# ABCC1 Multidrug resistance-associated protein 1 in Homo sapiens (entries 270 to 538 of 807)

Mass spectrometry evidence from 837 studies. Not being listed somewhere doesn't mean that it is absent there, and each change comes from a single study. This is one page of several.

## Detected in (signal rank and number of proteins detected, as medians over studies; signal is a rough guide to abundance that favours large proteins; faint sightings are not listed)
  MEG-01 cells; no. 2800 of 7300 (2 studies, 2300 to 3300)
  CuFi-5 cells; no. 2000 of 3700 (1 study)
  KM12SM cells; no. 2700 of 6700 (1 study)
  dermal lymphatic endothelial cells; no. 2200 of 4600 (1 study)
  CD4+ T cells; no. 2900 of 7700 (2 studies, 2200 to 3500)
  pancreatic islets; no. 2200 of 4700 (1 study)
  prostate cancer organoids; no. 2800 of 7100 (1 study)
  skin fibroblasts; no. 2100 of 4100 (7 studies, 980 to 2900)
  embryoid bodies; no. 2800 of 7200 (1 study)
  MKN cells; no. 1600 of 2200 (1 study)
  cancer cell lines; no. 2700 of 6900 (2 studies, 970 to 4500)
  differentiated neurons; no. 1900 of 3200 (1 study)
  NCI-H2030 cells; no. 2600 of 6200 (1 study)
  pheochromocytoma cells; no. 2000 of 3600 (1 study)
  cardiac fibroblasts; no. 1900 of 3200 (2 studies, 1200 to 2600)
  iPSC-derived macrophages; no. 2400 of 5300 (3 studies, 2000 to 3100)
  HBLAK cells; no. 1600 of 2400 (1 study)
  T2 cells; no. 2300 of 4700 (1 study)
  ReN-derived astrocytes; no. 1600 of 2300 (1 study)
  iPSC-derived myoblasts; no. 2500 of 5700 (1 study)
  MOLT-4 cells; no. 2500 of 5600 (2 studies, 2300 to 2700)
  soleus muscle; no. 2600 of 5800 (1 study)
  induced hepatocytes; no. 2600 of 5900 (1 study)
  KGN cells; no. 2200 of 4100 (3 studies, 1400 to 2400)
  H441 cells; no. 3000 of 7700 (2 studies, 2600 to 3400)
  Tig120 fibroblasts; no. 2000 of 3500 (1 study)
  U251 cells; no. 2500 of 5400 (3 studies, 1600 to 3700)
  colorectal cancer organoids; no. 2700 of 6300 (2 studies, 2300 to 3100)
  liver sinusoidal endothelial cells; no. 2800 of 6800 (1 study)
  skin organoid epidermis; no. 2900 of 7100 (1 study)
  NCI-H929 cells; no. 3200 of 8500 (1 study)
  Capan-2 cells; no. 2400 of 4900 (1 study)
  HaCaT cells; no. 2900 of 7100 (4 studies, 2100 to 3400)
  skin mast cells; no. 1900 of 2900 (1 study)
  pancreatic stroma; no. 2500 of 5300 (1 study)
  U2OS cells; no. 3000 of 7500 (8 studies, middle half 2400 to 3700)
  Ewing sarcoma xenograft tumors (Homo sapiens with Mus musculus); no. 2600 of 5600 (1 study)
  HL-60 cells; no. 2600 of 5800 (2 studies, 1800 to 3500)
  tumor-associated macrophages; no. 2400 of 4700 (2 studies, 1400 to 3400)
  PC-3 cells; no. 3000 of 7200 (6 studies, 870 to 3600)
  T-REx-293 cells; no. 3300 of 8900 (1 study)
  JHOC-5 cells; no. 2900 of 6900 (2 studies, 2200 to 3600)
  RT-112 cells; no. 1800 of 2600 (1 study)
  iPSC-derived astrocytes (Homo sapiens with JC polyomavirus); no. 3100 of 7600 (1 study)
  HEK293T cells; no. 3000 of 7000 (21 studies, middle half 2400 to 4100)
  cardiac microtissue; no. 2000 of 3300 (1 study)
  skin; no. 2600 of 5200 (1 study)
  NCI-H1568 cells; no. 3000 of 7200 (1 study)
  A375 cells; no. 2800 of 6100 (7 studies, 2100 to 3900)
  A1847 cells; no. 2400 of 4400 (1 study)
  rectal cancer; no. 2300 of 4000 (1 study)
  Huh7 cells (Homo sapiens with MERS coronavirus); no. 3000 of 6900 (1 study)
  A2780 cells; no. 2900 of 6300 (2 studies, 2400 to 3300)
  patient-derived tumoroids; no. 2900 of 6600 (1 study)
  ES-2 cells; no. 2500 of 4800 (1 study)
  embryonic stem cells; no. 3100 of 7200 (5 studies, 1400 to 3700)
  iPSC-derived dopaminergic neurons; no. 3400 of 8800 (1 study)
  colorectal tumor; no. 3300 of 8000 (2 studies, 2500 to 4100)
  HEK293 cells; no. 3100 of 7100 (28 studies, middle half 2400 to 3700)
  nasal mucosa; no. 2300 of 4000 (1 study)
  hepatic progenitor cells; no. 2200 of 3400 (1 study)
  LX-2 cells; no. 3200 of 7300 (2 studies, 3000 to 3300)
  bronchial epithelial cells; no. 2700 of 5500 (1 study)
  SEM cells; no. 3400 of 8100 (1 study)
  NLF cells; no. 2200 of 3600 (1 study)
  HLE-B3 cells; no. 2500 of 4600 (1 study)
  bronchial epithelial cells (Homo sapiens with Severe acute respiratory syndrome-related coronavirus); no. 2800 of 5400 (1 study)
  BT-474 cells; no. 3300 of 7700 (2 studies, 1500 to 5100)
  A375R cells; no. 2800 of 5600 (1 study)
  SK-N-BE(2)-C cells; no. 2600 of 4700 (1 study)
  thoracic aorta; no. 3100 of 6800 (1 study)
  left ventricle; no. 3100 of 6700 (2 studies, 3000 to 3200)
  EBC-1 cells; no. 3200 of 7100 (1 study)
  trophectoderm stem cells; no. 2100 of 3000 (1 study)
  HSC-6 cells; no. 2200 of 3200 (1 study)
  endothelial colony forming cells; no. 3500 of 8300 (1 study)
  K562 cells; no. 3200 of 7000 (14 studies, middle half 2400 to 4000)
  midbrain organoids; no. 3000 of 6300 (1 study)
  DU145 cells; no. 3000 of 6200 (2 studies, 2800 to 3300)
  pancreatic tumor; no. 3500 of 8200 (2 studies, 3400 to 3600)
  HCT-15 cells; no. 3000 of 5900 (2 studies, 2900 to 3000)
  exocrine pancreas parenchyma; no. 3000 of 5900 (1 study)
  bone marrow mesenchymal progenitor cells; no. 2300 of 3500 (1 study)
  SNU-387 cells; no. 3100 of 6300 (2 studies, 1300 to 4900)
  A431 cells; no. 3500 of 8000 (2 studies, 3300 to 3700)
  neuroepithelial stem cells; no. 2200 of 3200 (1 study)
  SH-SY5Y cells; no. 3400 of 7500 (11 studies, middle half 2600 to 4000)
  ovarian tumor; no. 3400 of 7300 (3 studies, 2200 to 4900)
  intestinal organoid monolayers (Homo sapiens with microbial community); no. 3200 of 6300 (1 study)
  metastatic pancreatic ductal adenocarcinoma tumor; no. 3300 of 7000 (1 study)
  lung tumor; no. 3000 of 5700 (4 studies, 1200 to 4500)
  DAOY cells; no. 3100 of 5900 (2 studies, 3000 to 3100)
  IGROV1 cells; no. 2900 of 5200 (1 study)
  bronchial epithelial cells (Homo sapiens with Severe acute respiratory syndrome coronavirus 2); no. 3000 of 5400 (1 study)
  HEK293A cells; no. 2700 of 4400 (1 study)
  HSMM-C3 cells; no. 2600 of 4100 (1 study)
  VCaP cells; no. 3400 of 7100 (1 study)
  Huh7 cells; no. 3500 of 7300 (8 studies, middle half 3100 to 4400)
  peripheral blood leukemia cells; no. 3100 of 5800 (1 study)
  iPSC-derived cardiomyocytes; no. 3300 of 6400 (4 studies, 2700 to 3800)
  MIA PaCa-2 cells; no. 3300 of 6400 (6 studies, 2000 to 3400)
  EGI-1 cells; no. 3100 of 5800 (1 study)
  CaOV3 cells; no. 2900 of 5000 (1 study)
  mammary xenograft tumor (Homo sapiens with Mus musculus); no. 3700 of 8300 (1 study)
  pancreatic stellate cells; no. 2700 of 4200 (1 study)
  AGS cells; no. 3000 of 5300 (3 studies, 2600 to 3200)
  mature monocyte-derived dendritic cells (Homo sapiens with human herpesvirus 1); no. 2500 of 3800 (1 study)
  colon; no. 2700 of 4400 (3 studies, 2200 to 4300)
  ME-1 cells; no. 3100 of 5800 (1 study)
  synovial membrane; no. 3500 of 7000 (1 study)
  UT-7 cells; no. 3200 of 5900 (1 study)
  GSC456 glioblastoma stem cells; no. 3500 of 7000 (1 study)
  KM12L4a cells; no. 3100 of 5600 (1 study)
  RD cells; no. 3700 of 7700 (2 studies, 3400 to 4000)
  KG-1 cells; no. 3200 of 6000 (1 study)
  pancreatic duct-like organoids; no. 3000 of 5200 (2 studies, 2400 to 3700)
  DLD-1 cells; no. 3700 of 7800 (4 studies, 1600 to 4200)
  HEL cells; no. 3100 of 5500 (1 study)
  testis; no. 3200 of 5700 (1 study)
  HFFF-TERT fibroblasts (Homo sapiens with Human betaherpesvirus 5); no. 3500 of 7000 (2 studies, 2500 to 4600)
  KG-1a cells; no. 3300 of 6000 (1 study)
  293T cells; no. 3700 of 7600 (1 study)
  SK-N-BE(2) cells (Homo sapiens with Human alphaherpesvirus 3); no. 3200 of 5600 (1 study)
  U-87 MG cells; no. 3600 of 7400 (3 studies, 980 to 3700)
  HD-MB03 cells; no. 2800 of 4300 (2 studies, 2500 to 3100)
  mature monocyte-derived dendritic cells; no. 2600 of 3800 (1 study)
  pancreatic neuroendocrine neoplasm; no. 3600 of 7000 (1 study)
  blood neutrophils; no. 3000 of 5000 (1 study)
  MDA-MB-415 cells; no. 2700 of 4000 (1 study)
  dental pulp stem cells; no. 2800 of 4400 (1 study)
  293T cells (Homo sapiens with Severe acute respiratory syndrome coronavirus 2); no. 3800 of 7600 (1 study)
  induced neurons; no. 3800 of 7600 (3 studies, 3600 to 4200)
  HPNE cells; no. 3000 of 4900 (1 study)
  Ramos cells; no. 3600 of 6700 (2 studies, 3200 to 3900)
  QBI-293 cells; no. 3600 of 7000 (1 study)
  U937 cells; no. 3700 of 7300 (1 study)
  SW480 cells; no. 3700 of 6900 (7 studies, 2300 to 4000)
  22Rv1 cells; no. 3400 of 6000 (4 studies, 2100 to 3800)
  THP-1 cells; no. 3600 of 6500 (2 studies, 2900 to 4200)
  MM.1S cells; no. 3500 of 6400 (4 studies, 2500 to 3900)
  AC16 cells; no. 3600 of 6500 (2 studies, 3100 to 4100)
  prefrontal cortex; no. 4100 of 8500 (1 study)
  subcutaneous adipose tissue; no. 3100 of 4800 (2 studies, 2600 to 3500)
  AML blasts; no. 3400 of 5800 (2 studies, 3300 to 3400)
  KM12C cells; no. 3700 of 6800 (1 study)
  SK-N-BE(2) cells; no. 3600 of 6600 (2 studies, 2900 to 4300)
  OVCAR-8 cells; no. 3500 of 6000 (1 study)
  myotubes; no. 3100 of 4800 (1 study)
  Huh1 cells; no. 3400 of 5900 (2 studies, 2000 to 4900)
  LP-1 cells; no. 4000 of 8100 (1 study)
  NT2-D1 cells; no. 3100 of 4800 (1 study)
  breast tumor; no. 3100 of 4600 (3 studies, 2400 to 3200)
  RH36 cells; no. 2900 of 4300 (1 study)
  HaCaT cells (Homo sapiens with Human alphaherpesvirus 1); no. 3400 of 5800 (1 study)
  LPS141 cells; no. 3700 of 6600 (1 study)
  SW620 cells; no. 3700 of 6800 (3 studies, 2000 to 4000)
  SCC13 cells; no. 3000 of 4400 (1 study)
  MFM223 and MDA-MB-231 cells; no. 3800 of 6900 (1 study)
  lentoid bodies; no. 4300 of 8700 (1 study)
  skeletal muscle; no. 3200 of 4900 (2 studies)
  OPM-2 cells; no. 4200 of 8100 (1 study)
  HFFF2 cells (Homo sapiens with Human betaherpesvirus 5); no. 3800 of 6800 (1 study)
  Huh7 cells (Homo sapiens with Severe acute respiratory syndrome coronavirus 2); no. 4000 of 7600 (1 study)
  WM239A cells; no. 3900 of 7200 (1 study)
  carotid atherosclerotic plaque; no. 3100 of 4400 (1 study)
  hepatocytes; no. 3300 of 5100 (1 study)
  cerebral organoids; no. 3700 of 6500 (6 studies, 2600 to 5100)
  T cells; no. 3400 of 5100 (3 studies, 2700 to 3500)
  coronary artery endothelial cells; no. 3300 of 4800 (1 study)
  pancreas; no. 3700 of 6200 (3 studies, 2800 to 4300)
  OCI-AML5 cells; no. 3700 of 5900 (1 study)
  NCI-H292 cells; no. 3700 of 6000 (1 study)
  hESC-derived organoids; no. 4100 of 7200 (1 study)
  LS174T cells; no. 3700 of 6000 (1 study)
  HEK293 Flp-In cells; no. 4400 of 8400 (1 study)
  ovarian clear cell carcinoma cells; no. 3800 of 6100 (1 study)
  HMy2.C1R cells; no. 4300 of 7700 (1 study)
  JeKo-1 cells; no. 3600 of 5500 (1 study)
  microglia; no. 4100 of 7200 (1 study)
  Flp-In T-REx 293 cells; no. 4500 of 8300 (1 study)
  CD34+ hematopoietic stem/progenitor cells; no. 4100 of 7000 (1 study)
  cardiac organoids; no. 4000 of 6600 (1 study)
  head and neck squamous cell carcinoma tumor; no. 4700 of 9200 (1 study)
  NCI-H660 cells; no. 4800 of 9500 (1 study)
  myocardium; no. 3800 of 6000 (1 study)
  mobilized peripheral blood CD34+ cells; no. 4500 of 8300 (1 study)
  KCNR cells; no. 4600 of 8700 (1 study)
  right atrium; no. 3600 of 5200 (2 studies, 3500 to 3700)
  SET-2 cells; no. 3800 of 5900 (1 study)
  anterior lens capsule; no. 3700 of 5500 (1 study)
  interventricular septum; no. 3700 of 5400 (1 study)
  iPSC-derived neurons; no. 4500 of 8200 (2 studies, 4300 to 4700)
  tumor; no. 4000 of 6200 (1 study)
  Huh7 cells (Homo sapiens with SARS coronavirus); no. 4000 of 6500 (1 study)
  Kasumi-1 cells; no. 3900 of 5900 (1 study)
  stem cell-derived cerebral organoids; no. 3800 of 5600 (1 study)
  bone marrow plasma cells; no. 4000 of 5900 (1 study)
  BLM cells; no. 4500 of 7700 (1 study)
  breast; no. 4400 of 7300 (1 study)
  transplanted colon organoids; no. 4200 of 6700 (1 study)
  MAST109 cells; no. 4900 of 8700 (1 study)
  liver metastasis; no. 4400 of 7000 (1 study)
  medulloblastoma tumor; no. 4700 of 8300 (1 study)
  medulloblastoma; no. 4600 of 7700 (2 studies, 4500 to 4700)
  melanoma; no. 4600 of 7400 (2 studies, 4100 to 5000)
  MV4-11 cells; no. 4900 of 8400 (2 studies, 4600 to 5100)
  H1299 cells; no. 4600 of 7500 (2 studies, 4100 to 5100)
  NCI-H1975 cells; no. 4800 of 7900 (1 study)
  Mast97 cells; no. 5000 of 8700 (1 study)
  SK-MEL-147 cells; no. 4900 of 8000 (1 study)
  iPSC-derived midbrain progenitor cells; no. 4500 of 6700 (1 study)
  colon goblet cells; no. 4700 of 6800 (1 study)
  leukemic stem/progenitor cells; no. 5100 of 7800 (1 study)
  SK-MEL-2 cells; no. 5200 of 8000 (1 study)
  Merkel cell carcinoma xenograft tumor (Homo sapiens with Mus musculus); no. 6500 of 11000 (1 study)
  lymphoma cell lines; no. 6400 of 9100 (1 study)

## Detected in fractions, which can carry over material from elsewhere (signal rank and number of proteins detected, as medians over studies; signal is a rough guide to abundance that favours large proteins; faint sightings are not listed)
  H69AR cells, membranes; no. 10 of 830 (1 study)
  plasma cells, cell surface; no. 32 of 3500 (1 study)
  TOM-1 cells, cell surface; no. 29 of 2300 (1 study)
  Ewing sarcoma xenograft tumors, plasma membrane (Homo sapiens with Mus musculus); no. 28 of 1800 (1 study)
  ARH-77 cells, cell surface; no. 33 of 2500 (1 study)
  myeloma cell lines, cell surface; no. 20 of 850 (1 study)
  RS4;11 cells, cell surface; no. 37 of 2600 (1 study)
  HFFF-TERT fibroblasts, cell surface; no. 38 of 1900 (2 studies, 30 to 47)
  EBV B lymphoblastoid cells, cell surface; no. 47 of 2700 (1 study)
  B-ALL cell lines, cell surface; no. 25 of 750 (1 study)
  PANC-1 cells, cell surface; no. 35 of 1400 (1 study)
  REH cells, cell surface; no. 44 of 2300 (1 study)
  SEM cells, cell surface; no. 45 of 2400 (1 study)
  SUP-B15 cells, cell surface; no. 45 of 2300 (1 study)
  pancreatic stellate cells, cell surface; no. 39 of 1800 (1 study)
  PANC-1 cells, extracellular vesicles; no. 50 of 2500 (1 study)
  L363 cells, cell surface; no. 62 of 3000 (1 study)
  A549 cells, early endosomes (Homo sapiens with Influenza A virus); no. 100 of 7400 (1 study)
  KOPN-8 cells, cell surface; no. 60 of 2100 (1 study)
  RPMI 8226 cells, cell surface; no. 70 of 2900 (2 studies, 66 to 75)
  BV-173 cells, cell surface; no. 68 of 2500 (1 study)
  Jurkat cells, extracellular vesicles; no. 92 of 4600 (1 study)
  AMO-1 cells, cell surface; no. 70 of 2600 (3 studies, 55 to 130)
  N/TERT keratinocytes, cell surface; no. 74 of 2800 (1 study)
  SH-SY5Y cells, cell surface; no. 84 of 2300 (1 study)
  lung adenocarcinoma cell lines, membranes; no. 87 of 2200 (1 study)
  metastatic melanoma tissue, extracellular vesicles; no. 160 of 6000 (1 study)
  T128 cells, cell surface; no. 110 of 2800 (1 study)
  B cells, cell surface; no. 43 of 380 (1 study)
  A549 cells, late endosomes (Homo sapiens with Influenza A virus); no. 200 of 7200 (1 study)
  BEL-1 cells, cell surface; no. 110 of 2300 (1 study)
  B cells, cell surface (Homo sapiens with Human gammaherpesvirus 4); no. 49 of 410 (1 study)
  HaCaT cells, cell surface; no. 83 of 1100 (1 study)
  MIA PaCa-2 cells, cell surface; no. 100 of 1300 (1 study)
  THP-1 cells, cell surface; no. 72 of 540 (1 study)
  MT-2 cells, extracellular vesicles (Homo sapiens with human T-lymphotropic virus 1); no. 77 of 570 (1 study)
  monocytes, cell surface; no. 75 of 500 (1 study)
  OVCAR-8 cells, cell surface; no. 130 of 1300 (1 study)
  PANC-1 cells, culture medium; no. 150 of 1600 (1 study)
  CD14+ monocytes, cell surface; no. 90 of 500 (1 study)
  HepG2 cells, mitochondria; no. 170 of 1700 (1 study)
  RPE1 cells, chromatin; no. 290 of 4600 (1 study)
  Kelly cells, plasma membrane; no. 250 of 3400 (1 study)
  red blood cells, membrane vesicles; no. 88 of 410 (1 study)
  trophectoderm stem cells, extracellular vesicles; no. 210 of 2300 (1 study)
  SK-N-BE(2)-C cells, plasma membrane; no. 320 of 4900 (1 study)
  MM.1S cells, cell surface; no. 260 of 2900 (1 study)
  HCT116 cells, membranes; no. 300 of 3100 (2 studies, 250 to 340)
  CD138+ myeloma plasma cells, cell surface; no. 130 of 510 (1 study)
  HIPEC cells, extracellular vesicles; no. 270 of 2200 (1 study)
  red blood cells, membranes; no. 160 of 770 (2 studies, 70 to 260)
  PNT2 cells, membranes; no. 330 of 3000 (1 study)
  SHEP21N cells, membranes; no. 350 of 3200 (1 study)